== lin7c Protein lin-7 homolog, Danio rerio [Q66IB0] ==

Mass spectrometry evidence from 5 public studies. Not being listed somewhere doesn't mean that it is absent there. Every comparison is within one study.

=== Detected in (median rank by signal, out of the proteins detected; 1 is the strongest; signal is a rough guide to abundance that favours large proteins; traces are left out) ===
- liver [#870 of 5200 (1 study)]
- eye [#630 of 2700 (1 study)]
- larval trunk [#1400 of 5700 (1 study)]
- ventricle [#1900 of 5000 (1 study)]
- atrium [#2100 of 5300 (1 study)]
- sperm [#2800 of 4700 (1 study)]